# Cell death associated protein (OJ1714_H10.149) in Oryza sativa

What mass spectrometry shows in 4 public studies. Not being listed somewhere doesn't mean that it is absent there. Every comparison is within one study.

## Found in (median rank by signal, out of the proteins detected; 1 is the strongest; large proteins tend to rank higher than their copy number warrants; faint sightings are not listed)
seed: #980 of 6000 (1 study)
leaf: #1600 of 7800 (3 studies, 780 to 3000)
seedling: #1800 of 4200 (1 study)

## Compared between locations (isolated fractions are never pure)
seed vs leaf — Oryza sativa — 2.1x higher (n=3)